P0701E03.3-1, Os06g0211300 protein in Oryza sativa [A3B9K3]

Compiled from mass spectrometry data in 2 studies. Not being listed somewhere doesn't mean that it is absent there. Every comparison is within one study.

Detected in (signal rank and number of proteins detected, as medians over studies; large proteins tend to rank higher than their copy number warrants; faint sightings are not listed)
- seed  #960 of 6000 (1 study)
- leaf  #2100 of 7700 (2 studies, 1900 to 2200)

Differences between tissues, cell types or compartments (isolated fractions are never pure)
- seed vs leaf — Oryza sativa — 3.1× higher (n=3)